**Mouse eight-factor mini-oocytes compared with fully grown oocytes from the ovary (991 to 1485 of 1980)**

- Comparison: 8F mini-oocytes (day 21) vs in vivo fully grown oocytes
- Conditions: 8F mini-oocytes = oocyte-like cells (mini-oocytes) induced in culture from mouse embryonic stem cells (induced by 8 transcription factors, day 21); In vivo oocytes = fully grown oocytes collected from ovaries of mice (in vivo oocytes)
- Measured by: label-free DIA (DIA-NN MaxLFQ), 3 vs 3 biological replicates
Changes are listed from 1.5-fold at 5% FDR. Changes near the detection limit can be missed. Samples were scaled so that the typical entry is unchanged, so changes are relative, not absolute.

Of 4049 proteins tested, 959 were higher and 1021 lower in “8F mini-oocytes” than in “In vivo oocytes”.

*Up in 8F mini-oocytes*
symbol	factor	consistent_replicates	q
Flot1	2.6-fold	3/3	0.001
Zng1	2.6-fold	3/3	0.004
Atxn2l	2.6-fold	3/3	0.002
Cyp46a1	2.6-fold	3/3	0.001
Golm2	2.6-fold	3/3	0.005
Chd4	2.6-fold	3/3	0.008
Mrpl4	2.6-fold	3/3	0.0007
Htatsf1	2.6-fold	3/3	0.0009
Ogfr	2.6-fold	3/3	0.002
Glcci1	2.6-fold	3/3	0.01
Acads	2.6-fold	3/3	0.001
Shmt1	2.6-fold	3/3	0.001
Ilf3	2.6-fold	3/3	0.0008
Rbm7	2.6-fold	3/3	0.002
Snx4	2.5-fold	3/3	0.01
Ppp2r2a	2.5-fold	3/3	0.002
Ctbp1	2.5-fold	3/3	0.009
Pdxk	2.5-fold	3/3	0.01
Ppp2r1b	2.5-fold	3/3	0.002
Tcof1	2.5-fold	3/3	0.04
Tpm4	2.5-fold	3/3	0.001
Telo2	2.5-fold	3/3	0.008
Rnf31	2.5-fold	3/3	0.01
Polr2b	2.5-fold	3/3	0.001
Mrps34	2.5-fold	3/3	0.004
Oga	2.5-fold	3/3	0.002
Rbm25	2.5-fold	3/3	0.003
Ufl1	2.5-fold	3/3	0.002
Abhd10	2.5-fold	3/3	0.003
Apex1	2.5-fold	3/3	0.002
Ptprj	2.5-fold	3/3	0.02
Nobox	2.5-fold	3/3	0.003
Lonp2	2.5-fold	3/3	0.006
Erh	2.5-fold	3/3	0.008
Rps15a	2.5-fold	3/3	0.03
Sptlc1	2.5-fold	3/3	0.003
Klc3	2.5-fold	3/3	0.003
Rps17	2.5-fold	3/3	0.02
Cdc73	2.5-fold	3/3	0.003
Srp54	2.5-fold	3/3	0.001
Hycc2	2.4-fold	3/3	0.02
Wdr62	2.4-fold	3/3	0.002
Cpd	2.4-fold	3/3	0.001
Elmo1	2.4-fold	3/3	0.001
Elapor2	2.4-fold	3/3	0.001
Stx7	2.4-fold	3/3	0.004
Golga3	2.4-fold	3/3	0.0008
Sharpin	2.4-fold	3/3	0.005
Snapin	2.4-fold	3/3	0.001
Ythdf2	2.4-fold	3/3	0.005
Ptpn6	2.4-fold	3/3	0.002
Usp10	2.4-fold	3/3	0.003
Rabgef1	2.4-fold	3/3	0.001
Mrps22	2.4-fold	3/3	0.001
Srp72	2.4-fold	3/3	0.001
Aldh1l1	2.4-fold	3/3	0.006
Clip4	2.4-fold	3/3	0.01
Atxn3	2.4-fold	3/3	0.03
Ankrd50	2.4-fold	3/3	0.009
Tprkb	2.4-fold	3/3	0.01
Tmem104	2.4-fold	3/3	0.02
Casp9	2.4-fold	3/3	0.01
Rtn4ip1	2.4-fold	3/3	0.001
Klhl11	2.4-fold	3/3	0.009
Armc6	2.4-fold	3/3	0.02
Musk	2.4-fold	3/3	0.01
Tbc1d22a	2.4-fold	3/3	0.01
Srpk2	2.4-fold	3/3	0.02
Arfgap2	2.4-fold	3/3	0.001
Vps8	2.4-fold	3/3	0.005
Optn	2.4-fold	3/3	0.0006
Dhx57	2.4-fold	3/3	0.05
Apmap	2.4-fold	3/3	0.001
Ubap2l	2.4-fold	3/3	0.01
Gtpbp6	2.4-fold	3/3	0.007
Rel	2.4-fold	3/3	0.004
Cdv3	2.4-fold	3/3	0.02
Rfc2	2.4-fold	3/3	0.02
Snx5	2.4-fold	3/3	0.009
Mrpl16	2.4-fold	3/3	0.02
Ccdc22	2.3-fold	3/3	0.003
Iqsec1	2.3-fold	3/3	0.03
Prdx6	2.3-fold	3/3	0.001
Gdi1	2.3-fold	3/3	0.001
Sf3a1	2.3-fold	3/3	0.0009
Impdh1	2.3-fold	3/3	0.002
Gkap1	2.3-fold	3/3	0.05
Epn1	2.3-fold	3/3	0.002
Lin7b	2.3-fold	3/3	0.002
Prmt1	2.3-fold	3/3	0.002
Cnnm4	2.3-fold	3/3	0.0008
Hgh1	2.3-fold	3/3	0.009
Hsd17b12	2.3-fold	3/3	0.001
Cbx1	2.3-fold	3/3	0.03
Plod3	2.3-fold	3/3	0.05
Nudcd3	2.3-fold	3/3	0.001
Nup54	2.3-fold	3/3	0.04
Slc12a4	2.3-fold	3/3	0.02
Wdr12	2.3-fold	3/3	0.004
Sephs1	2.3-fold	3/3	0.005
Ugp2	2.3-fold	3/3	0.0008
Stam2	2.3-fold	3/3	0.001
Pmpca	2.3-fold	3/3	0.0007
Cnot3	2.3-fold	3/3	0.002
Rps13	2.3-fold	3/3	0.02
Gsto1	2.3-fold	3/3	0.004
Acsf3	2.3-fold	3/3	0.006
Crbn	2.3-fold	3/3	0.05
Mrpl2	2.3-fold	3/3	0.002
Mrpl21	2.3-fold	3/3	0.003
Bcl2l13	2.3-fold	3/3	0.006
Pnkp	2.3-fold	3/3	0.007
Ero1a	2.3-fold	3/3	0.003
Pafah1b2	2.3-fold	3/3	0.002
Snd1	2.3-fold	3/3	0.01
Fkbp1a	2.3-fold	3/3	0.01
Upf2	2.2-fold	3/3	0.05
Plekha5	2.2-fold	3/3	0.002
Ankrd13a	2.2-fold	3/3	0.002
Paxbp1	2.2-fold	3/3	0.03
Dync2i2	2.2-fold	3/3	0.005
Mcrs1	2.2-fold	3/3	0.01
Tbc1d22b	2.2-fold	3/3	0.01
Mlycd	2.2-fold	3/3	0.004
Sf3a3	2.2-fold	3/3	0.001
Pfas	2.2-fold	3/3	0.001
Itch	2.2-fold	3/3	0.01
Erc1	2.2-fold	3/3	0.01
Dock11	2.2-fold	3/3	0.005
Mogs	2.2-fold	3/3	0.02
Grwd1	2.2-fold	3/3	0.003
Ints4	2.2-fold	3/3	0.01
Tsga10	2.2-fold	3/3	0.006
Mrpl15	2.2-fold	3/3	0.02
Mre11	2.2-fold	3/3	0.002
Nop56	2.2-fold	3/3	0.001
Mat2a	2.2-fold	3/3	0.005
Tor1a	2.2-fold	3/3	0.002
Arfrp1	2.2-fold	3/3	0.004
Cpsf6	2.2-fold	3/3	0.02
Gnpnat1	2.2-fold	3/3	0.007
Emc1	2.2-fold	3/3	0.01
Ulk3	2.2-fold	3/3	0.01
Seh1l	2.2-fold	3/3	0.001
Atg2b	2.2-fold	3/3	0.01
Usp8	2.2-fold	3/3	0.0009
Vps13c	2.2-fold	3/3	0.003
Etfa	2.2-fold	3/3	0.0008
Rpgr	2.2-fold	3/3	0.03
Rbmxl2	2.2-fold	2/2	0.008
Lrpprc	2.2-fold	3/3	0.001
Rad50	2.2-fold	3/3	0.002
Apbb2	2.2-fold	3/3	0.02
Golga4	2.2-fold	3/3	0.008
Wdr26	2.2-fold	3/3	0.03
Fubp1	2.2-fold	3/3	0.002
Arxes1/Arxes2	2.2-fold	3/3	0.007
Bckdhb	2.2-fold	3/3	0.001
Psmd14	2.2-fold	3/3	0.004
4833439L19Rik	2.2-fold	3/3	0.03
Slc25a42	2.2-fold	3/3	0.008
Hnrnpa2b1	2.2-fold	3/3	0.002
Rfx1	2.1-fold	3/3	0.01
Borcs5	2.1-fold	3/3	0.002
Ndufv2	2.1-fold	3/3	0.002
Ccdc9	2.1-fold	3/3	0.02
Rrbp1	2.1-fold	3/3	0.0009
Vars1	2.1-fold	3/3	0.003
Fkbp15	2.1-fold	3/3	0.01
Tardbp	2.1-fold	3/3	0.002
Ufd1	2.1-fold	3/3	0.009
Mrpl45	2.1-fold	3/3	0.002
Slc38a7	2.1-fold	3/3	0.05
Arf2	2.1-fold	3/3	0.004
Cpox	2.1-fold	3/3	0.01
Dek	2.1-fold	3/3	0.02
Elavl2	2.1-fold	3/3	0.003
Naa50	2.1-fold	3/3	0.004
Elp1	2.1-fold	3/3	0.0007
Git2	2.1-fold	3/3	0.007
Tmtc3	2.1-fold	3/3	0.01
Mrpl19	2.1-fold	3/3	0.03
Mrpl47	2.1-fold	3/3	0.002
Mtss1	2.1-fold	3/3	0.01
Lmnb2	2.1-fold	3/3	0.003
Mrps30	2.1-fold	3/3	0.01
Stk3	2.1-fold	3/3	0.003
Glg1	2.1-fold	3/3	0.01
Mrpl22	2.1-fold	3/3	0.003
Keap1	2.1-fold	3/3	0.005
Ncoa1	2.1-fold	3/3	0.02
Kras	2.1-fold	3/3	0.02
Aldh16a1	2.1-fold	3/3	0.009
Ugcg	2.1-fold	3/3	0.005
Foxred1	2.1-fold	3/3	0.02
Stk11ip	2.1-fold	3/3	0.008
Fyco1	2.1-fold	3/3	0.001
Sacs	2.1-fold	3/3	0.02
Dpp3	2.1-fold	3/3	0.007
Yme1l1	2.1-fold	3/3	0.002
Parp12	2.1-fold	3/3	0.007
Smarcd2	2.1-fold	3/3	0.001
Tmem120b	2.1-fold	3/3	0.03
Rnpc3	2.1-fold	3/3	0.03
Dars1	2.1-fold	3/3	0.001
Lsm12	2.1-fold	3/3	0.006
Evi5	2.1-fold	3/3	0.02
Rps15	2.1-fold	3/3	0.02
Agfg1	2.1-fold	3/3	0.004
Pgd	2.1-fold	3/3	0.003
Vps16	2-fold	3/3	0.005
Hmgcs1	2-fold	3/3	0.003
Bcas2	2-fold	3/3	0.004
Iba57	2-fold	3/3	0.005
Tradd	2-fold	3/3	0.007
Pigx	2-fold	3/3	0.006
Alg2	2-fold	3/3	0.01
Rpap2	2-fold	3/3	0.02
Dctn2	2-fold	3/3	0.008
Csde1	2-fold	3/3	0.003
Mapre1	2-fold	3/3	0.004
Avl9	2-fold	3/3	0.02
Rnf20	2-fold	3/3	0.002
Nxf1	2-fold	3/3	0.002
Cul5	2-fold	3/3	0.002
Oxnad1	2-fold	3/3	0.01
Epb41	2-fold	3/3	0.007
Ppp1r2	2-fold	3/3	0.009
Tnpo2	2-fold	3/3	0.01
Vars2	2-fold	3/3	0.004
Gsk3a	2-fold	3/3	0.004
Mrpl24	2-fold	3/3	0.006
Ppm1h	2-fold	3/3	0.007
Lrrc40	2-fold	3/3	0.003
Etfb	2-fold	3/3	0.005
Prxl2b	2-fold	3/3	0.005
Lama5	2-fold	3/3	0.01
Dhx40	2-fold	3/3	0.05
Ndufs6	2-fold	3/3	0.01
Bpnt1	2-fold	3/3	0.004
Bloc1s4	2-fold	3/3	0.02
Nbn	2-fold	3/3	0.005
Ccdc51	2-fold	3/3	0.03
Mrpl10	2-fold	3/3	0.009
Arfgef2	2-fold	3/3	0.007
Exoc2	2-fold	3/3	0.004
Steep1	2-fold	3/3	0.02

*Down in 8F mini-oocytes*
gene	factor	consistent_replicates	q
Akr1c19	2.5-fold	2/2	0.005
Tmem165	2.5-fold	3/3	0.007
Ccdc50	2.5-fold	3/3	0.001
Uri1	2.5-fold	3/3	0.002
Uhrf1	2.5-fold	3/3	0.001
Pgm2l1	2.5-fold	3/3	0.02
Dennd3	2.5-fold	3/3	0.009
Slc39a6	2.5-fold	3/3	0.0009
Slc35a4	2.5-fold	3/3	0.02
C1qbp	2.5-fold	3/3	0.04
Dgkd	2.5-fold	3/3	0.01
Lamc2	2.5-fold	3/3	0.002
Pdpk1	2.5-fold	3/3	0.002
Dnaja2	2.5-fold	3/3	0.0005
Gstt2	2.5-fold	3/3	0.0004
Slc7a2	2.5-fold	3/3	0.01
Kpna7	2.5-fold	3/3	0.01
Acd	2.5-fold	3/3	0.001
Cops4	2.5-fold	3/3	0.0007
Calb1	2.5-fold	3/3	0.003
Trappc13	2.5-fold	3/3	0.02
Rab14	2.5-fold	3/3	0.01
Ttc5	2.5-fold	3/3	0.02
Hps6	2.5-fold	3/3	0.01
Topbp1	2.5-fold	3/3	0.01
Ski	2.5-fold	3/3	0.003
Fkbp8	2.4-fold	3/3	0.004
Afg3l2	2.4-fold	3/3	0.0005
Cdk5	2.4-fold	3/3	0.0007
Hscb	2.4-fold	3/3	0.002
Psma3	2.4-fold	3/3	0.008
Akr7a2	2.4-fold	3/3	0.03
Mlf2	2.4-fold	3/3	0.009
Pfkp	2.4-fold	3/3	0.03
Wdr5	2.4-fold	3/3	0.001
Rps23	2.4-fold	2/2	0.01
Plaa	2.4-fold	3/3	0.0003
Cnot6l	2.4-fold	3/3	0.02
Gcc2	2.4-fold	3/3	0.001
Nap1l4	2.4-fold	3/3	0.001
Relch	2.4-fold	3/3	0.0006
Tbca	2.4-fold	3/3	0.05
Znfx1	2.4-fold	3/3	0.004
Cnpy4	2.4-fold	3/3	0.002
Ppa1	2.4-fold	3/3	0.01
Fdft1	2.4-fold	3/3	0.02
Rap2b	2.4-fold	3/3	0.0006
Pithd1	2.4-fold	3/3	0.002
Sh3kbp1	2.4-fold	3/3	0.005
Dcaf1	2.4-fold	3/3	0.002
Mocs2	2.4-fold	3/3	0.003
Orc4	2.4-fold	3/3	0.001
Usp15	2.4-fold	3/3	0.0005
Usp12	2.4-fold	3/3	0.002
Usp20	2.4-fold	3/3	0.002
Rbm24	2.4-fold	3/3	0.008
Nfxl1	2.4-fold	3/3	0.01
Ogdh	2.4-fold	3/3	0.005
Egln1	2.4-fold	3/3	0.01
Slc12a6	2.4-fold	3/3	0.002
Eif4e1b	2.4-fold	3/3	0.001
Syce2	2.4-fold	3/3	0.001
Psrc1	2.3-fold	3/3	0.03
Rab2a	2.3-fold	3/3	0.01
Ube2k	2.3-fold	3/3	0.0004
Igsf11	2.3-fold	2/2	0.03
Kpna2	2.3-fold	3/3	0.005
Dld	2.3-fold	3/3	0.003
Mtfmt	2.3-fold	3/3	0.01
Dsn1	2.3-fold	3/3	0.01
Zar1	2.3-fold	3/3	0.001
Xpo5	2.3-fold	3/3	0.009
Arpp19	2.3-fold	3/3	0.01
Ooep	2.3-fold	3/3	0.01
Icoslg	2.3-fold	3/3	0.001
Cpeb1	2.3-fold	3/3	0.003
QNG1	2.3-fold	3/3	0.01
Gps1	2.3-fold	3/3	0.001
Pip4k2c	2.3-fold	3/3	0.004
Ppox	2.3-fold	3/3	0.009
Stx4	2.3-fold	3/3	0.05
Cops5	2.3-fold	3/3	0.02
Mydgf	2.3-fold	3/3	0.008
Stx5	2.3-fold	3/3	0.0008
Dcaf8	2.3-fold	3/3	0.0006
Ybx2	2.3-fold	3/3	0.001
Prkcsh	2.3-fold	3/3	0.03
Fgfr2	2.3-fold	3/3	0.01
Rnf17	2.3-fold	3/3	0.005
Eps15	2.3-fold	3/3	0.0008
Synrg	2.3-fold	3/3	0.006
Pfn2	2.3-fold	3/3	0.02
Khdc3	2.3-fold	3/3	0.002
Hmgb2	2.3-fold	3/3	0.01
Mtfr2	2.3-fold	3/3	0.005
Glrx	2.3-fold	3/3	0.0004
Nudc	2.3-fold	3/3	0.002
Hsf2bp	2.3-fold	2/2	0.02
Espl1	2.3-fold	3/3	0.01
Fhip1a	2.3-fold	3/3	0.005
Lyst	2.3-fold	3/3	0.003
Hsf1	2.2-fold	2/2	0.01
Ddi2	2.2-fold	3/3	0.003
Ube2a	2.2-fold	2/2	0.02
Txndc9	2.2-fold	3/3	0.001
Eif4h	2.2-fold	2/2	0.05
Stip1	2.2-fold	3/3	0.02
Uba6	2.2-fold	3/3	0.008
Arih1	2.2-fold	3/3	0.0006
Uqcc2	2.2-fold	3/3	0.004
Snap29	2.2-fold	3/3	0.003
Cdc123	2.2-fold	3/3	0.01
Ndrg4	2.2-fold	3/3	0.02
Zwilch	2.2-fold	3/3	0.001
Ndufaf7	2.2-fold	3/3	0.001
Rnf214	2.2-fold	3/3	0.02
Mrrf	2.2-fold	3/3	0.05
Nceh1	2.2-fold	3/3	0.0005
Hspe1	2.2-fold	3/3	0.01
Dnajb11	2.2-fold	3/3	0.03
Gcnt4	2.2-fold	3/3	0.001
Asdurf	2.2-fold	3/3	0.004
Pcyox1l	2.2-fold	3/3	0.02
Dclk2	2.2-fold	3/3	0.02
Ep400	2.2-fold	3/3	0.004
Uchl1	2.2-fold	3/3	0.04
Prom1	2.2-fold	3/3	0.01
Fmnl3	2.2-fold	3/3	0.001
Itgav	2.2-fold	3/3	0.003
Vil1	2.2-fold	3/3	0.001
Rpa1	2.2-fold	3/3	0.0009
Cops7b	2.2-fold	3/3	0.03
Becn1	2.2-fold	3/3	0.02
Ddx11	2.1-fold	3/3	0.007
Kntc1	2.1-fold	3/3	0.0006
Map4	2.1-fold	3/3	0.001
Lman2	2.1-fold	3/3	0.003
Smc4	2.1-fold	3/3	0.002
Fip1l1	2.1-fold	3/3	0.001
Atp6v1f	2.1-fold	3/3	0.0008
Mccc1	2.1-fold	3/3	0.004
Limk1	2.1-fold	3/3	0.01
Capn7	2.1-fold	3/3	0.003
Hivep1	2.1-fold	2/2	0.05
Nrbp1	2.1-fold	3/3	0.02
Acsl1	2.1-fold	3/3	0.009
Kif2a	2.1-fold	3/3	0.001
Cmas	2.1-fold	3/3	0.001
Hectd1	2.1-fold	3/3	0.0007
Kash5	2.1-fold	3/3	0.04
Mfn1	2.1-fold	3/3	0.002
Hsp90aa1	2.1-fold	3/3	0.02
Pex14	2.1-fold	3/3	0.001
Mgrn1	2.1-fold	2/2	0.03
Atp8a1	2.1-fold	3/3	0.002
Ngef	2.1-fold	3/3	0.01
Csad	2.1-fold	3/3	0.009
Mindy3	2.1-fold	3/3	0.003
Mtmr14	2.1-fold	3/3	0.0007
Ap2a1	2.1-fold	3/3	0.01
Traf3	2.1-fold	3/3	0.01
Eef2	2.1-fold	3/3	0.008
Cltc	2.1-fold	3/3	0.005
Top2a	2.1-fold	3/3	0.02
Agpat2	2.1-fold	3/3	0.003
Bub1b	2.1-fold	3/3	0.005
Mapk3	2.1-fold	3/3	0.004
Naa16	2.1-fold	3/3	0.004
Hsp90b1	2.1-fold	3/3	0.01
Spin1	2.1-fold	3/3	0.0006
Nrdc	2.1-fold	3/3	0.002
Padi6	2.1-fold	3/3	0.004
Dgkk	2.1-fold	3/3	0.02
Rab7a	2.1-fold	3/3	0.001
Btf3l4	2.1-fold	3/3	0.04
Nsf	2-fold	3/3	0.004
Aldoart1	2-fold	3/3	0.003
Naa35	2-fold	3/3	0.01
Ddx6	2-fold	3/3	0.01
Slc25a35	2-fold	3/3	0.01
Tarbp2	2-fold	3/3	0.03
Man2c1	2-fold	3/3	0.004
Slc3a2	2-fold	3/3	0.01
Pik3c3	2-fold	3/3	0.002
Eif4g1	2-fold	3/3	0.004
Rab31	2-fold	3/3	0.02
Pak5	2-fold	3/3	0.05
Rnf34	2-fold	3/3	0.03
Psma2	2-fold	3/3	0.02
Abcb7	2-fold	3/3	0.009
Pdxp	2-fold	3/3	0.001
Tk2	2-fold	3/3	0.02
Bacc1	2-fold	3/3	0.004
Abhd12	2-fold	3/3	0.001
Cbr1	2-fold	3/3	0.02
Lyplal1	2-fold	3/3	0.03
Hspbp1	2-fold	3/3	0.05
Fam118b	2-fold	2/2	0.02
Gnb1l	2-fold	2/2	0.02
Wasf2	2-fold	3/3	0.005
Pan3	2-fold	3/3	0.02
Rbm44	2-fold	2/2	0.04
Atg16l1	2-fold	3/3	0.002
Cul4a	2-fold	3/3	0.003
Pla2g6	2-fold	3/3	0.02
Hspa4l	2-fold	3/3	0.0008
Gfm1	2-fold	3/3	0.002
Immt	2-fold	3/3	0.02
Pdzk1	2-fold	3/3	0.001
Ngrn	2-fold	3/3	0.01
Nadsyn1	2-fold	3/3	0.04
Sbds	2-fold	3/3	0.007
Atp2b3	2-fold	3/3	0.01
Glrx3	2-fold	3/3	0.003
Cyb5a	2-fold	2/2	0.01
Pdrg1	2-fold	3/3	0.003
Prrc2c	2-fold	3/3	0.002
Plpp3	2-fold	3/3	0.03
Cltb	2-fold	3/3	0.005
Rad23b	2-fold	3/3	0.01
Srpra	2-fold	3/3	0.006
Uchl3	2-fold	3/3	0.01
Cfl2	2-fold	3/3	0.005
Atg2a	2-fold	3/3	0.004
Nfkbib	2-fold	3/3	0.02
Stx17	2-fold	3/3	0.006
Ckap5	2-fold	3/3	0.009
Tubgcp5	2-fold	3/3	0.006
Ubl4a	1.9-fold	3/3	0.004
Usp2	1.9-fold	3/3	0.04
Qars1	1.9-fold	3/3	0.004
Htra2	1.9-fold	3/3	0.003
Tcea3	1.9-fold	3/3	0.01
Mto1	1.9-fold	3/3	0.01
Igf2r	1.9-fold	3/3	0.001
Myo6	1.9-fold	3/3	0.002
Klhl36	1.9-fold	2/2	0.02
Tuba4a	1.9-fold	3/3	0.001
Vbp1	1.9-fold	3/3	0.04
Arl8b	1.9-fold	3/3	0.01
Crtap	1.9-fold	3/3	0.03
Prune1	1.9-fold	3/3	0.004
Nexn	1.9-fold	3/3	0.001
Map4k4	1.9-fold	3/3	0.02
Atp6v1b2	1.9-fold	3/3	0.04
Lclat1	1.9-fold	3/3	0.03
Plk1	1.9-fold	3/3	0.008
Rab4b	1.9-fold	3/3	0.003